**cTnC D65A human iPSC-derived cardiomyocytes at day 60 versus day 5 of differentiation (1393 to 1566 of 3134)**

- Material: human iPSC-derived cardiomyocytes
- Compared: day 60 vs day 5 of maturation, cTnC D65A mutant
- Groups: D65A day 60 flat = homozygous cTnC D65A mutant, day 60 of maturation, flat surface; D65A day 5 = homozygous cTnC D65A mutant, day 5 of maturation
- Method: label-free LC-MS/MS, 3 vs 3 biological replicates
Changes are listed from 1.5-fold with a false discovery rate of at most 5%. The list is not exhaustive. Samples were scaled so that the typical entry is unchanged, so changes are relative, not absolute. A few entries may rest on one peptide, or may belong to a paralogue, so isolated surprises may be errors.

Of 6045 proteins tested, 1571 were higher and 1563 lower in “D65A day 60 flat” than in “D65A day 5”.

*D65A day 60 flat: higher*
Glutathione S-transferase Mu 4 (GSTM4): 5.6×, 3/3 agree, q=0.004; Ribosomal biogenesis protein LAS1L (LAS1L): 5.6×, 3/3 agree, q=0.0007; L-fucose kinase (FCSK): 5.6×, 3/3 agree, q=0.01; Cytochrome c oxidase subunit 7A2, mitochondrial (COX7A2): 5.6×, 3/3 agree, q=0.003; Dihydropyrimidinase-related protein 3 (DPYSL3): 5.6×, 3/3 agree, q=0.0001; Lysophosphatidic acid phosphatase type 6 (ACP6): 5.6×, 3/3 agree, q=0.003; Mitogen-activated protein kinase 1 (MAPK1): 5.5×, 3/3 agree, q=0.002; BCAS3 microtubule associated cell migration factor (BCAS3): 5.5×, 3/3 agree, q=0.001.
F-BAR and double SH3 domains protein 2 (FCHSD2): 5.5×, 3/3 agree, q=0.007; EGF-like repeat and discoidin I-like domain-containing protein 3 (EDIL3): 5.5×, 3/3 agree, q=0.02; Neural cell adhesion molecule 1 (NCAM1): 5.5×, 3/3 agree, q=0.0003; STE20/SPS1-related proline-alanine-rich protein kinase (STK39): 5.5×, 3/3 agree, q=0.002; Alpha-N-acetylglucosaminidase (NAGLU): 5.5×, 3/3 agree, q=0.008; Adenosine 5'-monophosphoramidase HINT3 (HINT3): 5.5×, 3/3 agree, q=0.001; Solute carrier family 53 member 1 (XPR1): 5.5×, 3/3 agree, q=0.004; Interferon regulatory factor 6 (IRF6): 5.5×, 3/3 agree, q=0.004.
ATP synthase F(1) complex subunit beta, mitochondrial (ATP5F1B): 5.5×, 3/3 agree, q=0.0003; Integrin alpha-V (ITGAV): 5.5×, 3/3 agree, q=0.0004; Rab-3A-interacting protein (RAB3IP): 5.5×, 3/3 agree, q=0.01; Isoleucine--tRNA ligase, mitochondrial (IARS2): 5.5×, 3/3 agree, q=0.001; ATP synthase F(0) complex subunit a (MT-ATP6): 5.5×, 3/3 agree, q=0.0009; Adenylosuccinate synthetase isozyme 1 (ADSS1): 5.4×, 3/3 agree, q=0.002; DNA replication ATP-dependent helicase/nuclease DNA2 (DNA2): 5.4×, 3/3 agree, q=0.0007; Histone H3.3 (H3-3A): 5.4×, 3/3 agree, q=0.0007.
Probable phospholipid-transporting ATPase IIA (ATP9A): 5.4×, 3/3 agree, q=0.05; Acyl-coenzyme A diphosphatase NUDT19 (NUDT19): 5.4×, 3/3 agree, q=0.04; Transmembrane emp24 domain-containing protein 2 (TMED2): 5.4×, 3/3 agree, q=0.01; Carbohydrate sulfotransferase 12 (CHST12): 5.4×, 3/3 agree, q=0.006; E3 ubiquitin-protein ligase RNF14 (RNF14): 5.4×, 3/3 agree, q=0.009; Glypican-6 (GPC6): 5.4×, 3/3 agree, q=0.003; Beta-adrenergic receptor kinase 1 (GRK2): 5.4×, 2/2 agree, q=0.03; Actin-related protein 10 (ACTR10): 5.4×, 3/3 agree, q=0.006.
V-type proton ATPase subunit B, brain isoform (ATP6V1B2): 5.4×, 3/3 agree, q=0.007; DENN domain-containing protein 5A (DENND5A): 5.4×, 3/3 agree, q=0.007; Pterin-4-alpha-carbinolamine dehydratase 2 (PCBD2): 5.3×, 3/3 agree, q=0.001; Actin-related protein 2/3 complex subunit 4 (ARPC4): 5.3×, 3/3 agree, q=0.0003; Epidermal growth factor receptor substrate 15 (EPS15): 5.3×, 3/3 agree, q=0.005; Adenylyl cyclase-associated protein 2 (CAP2): 5.3×, 3/3 agree, q=0.0002; Metallophosphoesterase MPPED2 (MPPED2): 5.3×, 3/3 agree, q=0.003; LIM and senescent cell antigen-like-containing domain protein 1 (LIMS1): 5.3×, 3/3 agree, q=0.003.
Coiled-coil domain-containing protein 73 (CCDC73): 5.3×, 3/3 agree, q=0.05; Choline dehydrogenase, mitochondrial (CHDH): 5.3×, 3/3 agree, q=0.003; Receptor-type tyrosine-protein phosphatase mu (PTPRM): 5.2×, 3/3 agree, q=0.008; Myomesin-1 (MYOM1): 5.2×, 3/3 agree, q=0.001; Propionyl-CoA carboxylase alpha chain, mitochondrial (PCCA): 5.2×, 3/3 agree, q=0.003; Exportin-4 (XPO4): 5.2×, 3/3 agree, q=0.007; Unconventional myosin-Ic (MYO1C): 5.2×, 3/3 agree, q=0.0002; 1,4-alpha-glucan-branching enzyme (GBE1): 5.2×, 3/3 agree, q=0.0003.
Tubulin-specific chaperone cofactor E-like protein (TBCEL): 5.1×, 3/3 agree, q=0.003; cAMP-dependent protein kinase type II-beta regulatory subunit (PRKAR2B): 5.1×, 3/3 agree, q=0.001; Pleckstrin homology domain-containing family A member 7 (PLEKHA7): 5.1×, 3/3 agree, q=0.003; H(+)/Cl(-) exchange transporter 3 (CLCN3): 5.1×, 3/3 agree, q=0.02; Ubiquitin carboxyl-terminal hydrolase 9Y (USP9Y): 5.1×, 3/3 agree, q=0.01; Protein Mpv17 (MPV17): 5.1×, 3/3 agree, q=0.01; Ubiquinone biosynthesis protein COQ9, mitochondrial (COQ9): 5.1×, 3/3 agree, q=0.005; Disco-interacting protein 2 homolog B (DIP2B): 5.1×, 3/3 agree, q=0.002.
Prostaglandin reductase 2 (PTGR2): 5.1×, 3/3 agree, q=0.002; Nucleolysin TIAR (TIAL1): 5.1×, 3/3 agree, q=0.0002; UPF0598 protein C8orf82 (C8orf82): 5.1×, 3/3 agree, q=0.002; Annexin A6 (ANXA6): 5.1×, 3/3 agree, q=0.0002; Asporin (ASPN): 5.1×, 3/3 agree, q=0.004; NADH dehydrogenase [ubiquinone] iron-sulfur protein 3, mitochondrial (NDUFS3): 5×, 3/3 agree, q=0.0008; Hydroxyacylglutathione hydrolase, mitochondrial (HAGH): 5×, 3/3 agree, q=0.0009; Signal transducing adapter molecule 2 (STAM2): 5×, 3/3 agree, q=0.02.
[F-actin]-monooxygenase MICAL2 (MICAL2): 5×, 3/3 agree, q=0.02; Bifunctional peptidase and (3S)-lysyl hydroxylase JMJD7 (JMJD7): 5×, 3/3 agree, q=0.003; Rho guanine nucleotide exchange factor 12 (ARHGEF12): 5×, 3/3 agree, q=0.04; Golgi-specific brefeldin A-resistance guanine nucleotide exchange factor 1 (GBF1): 5×, 3/3 agree, q=0.006; Guanine nucleotide-binding protein subunit alpha-11 (GNA11): 5×, 3/3 agree, q=0.0003; Thioredoxin-disulfide reductase (TXNRD1): 5×, 3/3 agree, q=0.0004; G1/S-specific cyclin-D1 (CCND1): 5×, 3/3 agree, q=0.02; Myosin regulatory light chain 12B (MYL12B): 5×, 3/3 agree, q=0.0002.
Dual specificity protein phosphatase 3 (DUSP3): 5×, 3/3 agree, q=0.005; Biliverdin reductase A (BLVRA): 5×, 3/3 agree, q=0.0009; Lysosome membrane protein 2 (SCARB2): 5×, 3/3 agree, q=0.0008; Serine/threonine-protein kinase 33 (STK33): 5×, 3/3 agree, q=0.02; Acyl-coenzyme A thioesterase 9, mitochondrial (ACOT9): 4.9×, 3/3 agree, q=0.0006; Paraplegin (SPG7): 4.9×, 3/3 agree, q=0.04; Procollagen-lysine,2-oxoglutarate 5-dioxygenase 1 (PLOD1): 4.9×, 3/3 agree, q=0.002; Aconitate hydratase, mitochondrial (ACO2): 4.9×, 3/3 agree, q=0.0005.
Ubiquinol-cytochrome c reductase complex assembly factor 1 (UQCC1): 4.9×, 3/3 agree, q=0.02; Spectrin alpha chain, non-erythrocytic 1 (SPTAN1): 4.9×, 3/3 agree, q=0.0004; Serine/threonine-protein phosphatase 2A 55 kDa regulatory subunit B delta isoform (PPP2R2D): 4.9×, 3/3 agree, q=0.004; Catalase (CAT): 4.9×, 3/3 agree, q=0.003; 5'-AMP-activated protein kinase subunit gamma-1 (PRKAG1): 4.9×, 3/3 agree, q=0.0004; Trimethyllysine dioxygenase, mitochondrial (TMLHE): 4.9×, 3/3 agree, q=0.002; NADH-cytochrome b5 reductase 1 (CYB5R1): 4.9×, 3/3 agree, q=0.0009.

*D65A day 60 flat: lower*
Cystathionine beta-synthase-like protein (CBSL): 4.7×, 3/3 agree, q=0.009; U1 small nuclear ribonucleoprotein C (SNRPC): 4.7×, 3/3 agree, q=0.05; Serine/threonine-protein kinase ATR (ATR): 4.7×, 3/3 agree, q=0.008; Ubiquitin carboxyl-terminal hydrolase 3 (USP3): 4.7×, 3/3 agree, q=0.01; U3 small nucleolar RNA-associated protein 18 homolog (UTP18): 4.7×, 3/3 agree, q=0.001; Checkpoint protein HUS1 (HUS1): 4.7×, 3/3 agree, q=0.02; Transcription initiation factor TFIID subunit 6 (TAF6): 4.7×, 3/3 agree, q=0.002; Protein Red (IK): 4.7×, 3/3 agree, q=0.005.
Pre-mRNA-splicing factor SLU7 (SLU7): 4.7×, 2/2 agree, q=0.02; Telomerase Cajal body protein 1 (WRAP53): 4.7×, 3/3 agree, q=0.005; Coiled-coil domain-containing protein 55 (NSRP1): 4.7×, 3/3 agree, q=0.02; DNA replication licensing factor MCM7 (MCM7): 4.7×, 3/3 agree, q=0.0002; Zinc finger CCCH domain-containing protein 11A (ZC3H11A): 4.6×, 3/3 agree, q=0.004; Chromatin target of PRMT1 protein (CHTOP): 4.6×, 3/3 agree, q=0.02; HEAT repeat-containing protein 3 (HEATR3): 4.6×, 3/3 agree, q=0.005; Tetratricopeptide repeat protein 5 (TTC5): 4.6×, 3/3 agree, q=0.007.
Breakpoint cluster region protein (BCR): 4.6×, 3/3 agree, q=0.01; RNA polymerase-associated protein CTR9 homolog (CTR9): 4.6×, 3/3 agree, q=0.001; Protein IWS1 homolog (IWS1): 4.6×, 3/3 agree, q=0.003; Nuclear receptor coactivator 5 (NCOA5): 4.6×, 2/2 agree, q=0.03; Formin-binding protein 1-like (FNBP1L): 4.6×, 3/3 agree, q=0.002; Ras GTPase-activating protein 2 (RASA2): 4.6×, 3/3 agree, q=0.004; Large ribosomal subunit protein uL29 (RPL35): 4.6×, 3/3 agree, q=0.02; Zinc finger CCCH domain-containing protein 7A (ZC3H7A): 4.6×, 3/3 agree, q=0.03.
LINE-1 type transposase domain-containing protein 1 (L1TD1): 4.5×, 2/2 agree, q=0.005; Elongin-B (ELOB): 4.5×, 3/3 agree, q=0.007; Polycomb protein SUZ12 (SUZ12): 4.5×, 3/3 agree, q=0.009; Biogenesis of lysosome-related organelles complex 1 subunit 5 (BLOC1S5): 4.5×, 2/2 agree, q=0.02; DnaJ homolog subfamily C member 2 (DNAJC2): 4.5×, 3/3 agree, q=0.03; Protein diaphanous homolog 3 (DIAPH3): 4.5×, 3/3 agree, q=0.02; Vacuolar protein sorting-associated protein 18 homolog (VPS18): 4.5×, 3/3 agree, q=0.005; Pseudouridylate synthase 7 homolog (PUS7): 4.5×, 3/3 agree, q=0.004.
LIM domain-containing protein 2 (LIMD2): 4.5×, 2/2 agree, q=0.03; Adenylosuccinate synthetase isozyme 2 (ADSS2): 4.5×, 3/3 agree, q=0.001; E3 ubiquitin-protein ligase RING2 (RNF2): 4.5×, 3/3 agree, q=0.002; Rae1 protein homolog (RAE1): 4.5×, 3/3 agree, q=0.0004; Epithelial splicing regulatory protein 1 (ESRP1): 4.5×, 3/3 agree, q=0.006; Exosome complex component MTR3 (EXOSC6): 4.5×, 3/3 agree, q=0.05; Bifunctional 3'-phosphoadenosine 5'-phosphosulfate synthase 1 (PAPSS1): 4.5×, 3/3 agree, q=0.008; Flap endonuclease 1 (FEN1): 4.4×, 3/3 agree, q=0.0005.
Intraflagellar transport protein 172 homolog (IFT172): 4.4×, 3/3 agree, q=0.009; Ribonuclease H2 subunit C (RNASEH2C): 4.4×, 3/3 agree, q=0.003; PHD finger protein 14 (PHF14): 4.4×, 3/3 agree, q=0.006; CXXC motif containing zinc binding protein (CZIB): 4.4×, 3/3 agree, q=0.008; Tyrosine-protein kinase BAZ1B (BAZ1B): 4.4×, 3/3 agree, q=0.0006; Centrosomal protein of 76 kDa (CEP76): 4.4×, 3/3 agree, q=0.004; Double-stranded RNA-specific adenosine deaminase (ADAR): 4.4×, 3/3 agree, q=0.02; Cleavage and polyadenylation specificity factor subunit 6 (CPSF6): 4.4×, 3/3 agree, q=0.006.
Protein BANP (BANP): 4.4×, 3/3 agree, q=0.02; Peptidyl-prolyl cis-trans isomerase A (PPIA): 4.4×, 3/3 agree, q=0.004; SENP3-EIF4A1 readthrough (NMD candidate) (SENP3-EIF4A1): 4.4×, 3/3 agree, q=0.01; Probable ATP-dependent RNA helicase DDX56 (DDX56): 4.4×, 3/3 agree, q=0.002; Syntaxin-binding protein 2 (STXBP2): 4.3×, 3/3 agree, q=0.004; von Hippel-Lindau disease tumor suppressor (VHL): 4.3×, 2/2 agree, q=0.02; Exosome complex component RRP46 (EXOSC5): 4.3×, 3/3 agree, q=0.003; Aldehyde dehydrogenase family 16 member A1 (ALDH16A1): 4.3×, 3/3 agree, q=0.003.
Intraflagellar transport protein 57 homolog (IFT57): 4.3×, 3/3 agree, q=0.007; Fanconi anemia group I protein (FANCI): 4.3×, 3/3 agree, q=0.002; Serine/Arginine-related protein 53 (RSRC1): 4.3×, 3/3 agree, q=0.005; Mitotic spindle assembly checkpoint protein MAD1 (MAD1L1): 4.3×, 3/3 agree, q=0.001; TBC1 domain family member 5 (TBC1D5): 4.3×, 3/3 agree, q=0.006; RNA-binding protein 15 (RBM15): 4.3×, 3/3 agree, q=0.003; Peptidyl-prolyl cis-trans isomerase (PPIH): 4.3×, 3/3 agree, q=0.003; Endothelial differentiation-related factor 1 (EDF1): 4.2×, 3/3 agree, q=0.003.
Microfibrillar-associated protein 1 (MFAP1): 4.2×, 3/3 agree, q=0.03; Transcription and mRNA export factor ENY2 (ENY2): 4.2×, 3/3 agree, q=0.0008; HAUS augmin-like complex subunit 1 (HAUS1): 4.2×, 3/3 agree, q=0.02; SNW domain-containing protein 1 (SNW1): 4.2×, 3/3 agree, q=0.001; BolA-like protein 2 (BOLA2): 4.2×, 3/3 agree, q=0.01; Pre-mRNA-splicing factor RBM22 (RBM22): 4.2×, 3/3 agree, q=0.02; Pyrroline-5-carboxylate reductase 1, mitochondrial (PYCR1): 4.2×, 3/3 agree, q=0.002; HAUS augmin-like complex subunit 3 (HAUS3): 4.2×, 3/3 agree, q=0.008.
Transcription elongation factor SPT5 (SUPT5H): 4.2×, 3/3 agree, q=0.002; GRB10-interacting GYF protein 2 (GIGYF2): 4.2×, 3/3 agree, q=0.04; Pre-mRNA 3'-end-processing factor FIP1 (FIP1L1): 4.2×, 3/3 agree, q=0.002; Serine/threonine-protein kinase PAK 1 (PAK1): 4.2×, 3/3 agree, q=0.003; Coiled-coil domain-containing protein 69 (CCDC69): 4.2×, 2/2 agree, q=0.003; Splicing factor U2AF 65 kDa subunit (U2AF2): 4.1×, 3/3 agree, q=0.003; Nuclear pore complex protein Nup98-Nup96 (NUP98): 4.1×, 3/3 agree, q=0.001; Insulin-like growth factor 2 mRNA-binding protein 2 (IGF2BP2): 4.1×, 3/3 agree, q=0.0008.
Protein LSM14 homolog B (LSM14B): 4.1×, 2/2 agree, q=0.01; Platelet-derived growth factor receptor alpha (PDGFRA): 4.1×, 3/3 agree, q=0.004; Dimethyladenosine transferase (DIMT1): 4.1×, 3/3 agree, q=0.03; Tetratricopeptide repeat protein 17 (TTC17): 4.1×, 3/3 agree, q=0.002; Large ribosomal subunit protein uL1 (RPL10A): 4.1×, 3/3 agree, q=0.003; Cell growth-regulating nucleolar protein (LYAR): 4.1×, 3/3 agree, q=0.005; ATPase family AAA domain-containing protein 3B (ATAD3B): 4.1×, 3/3 agree, q=0.03.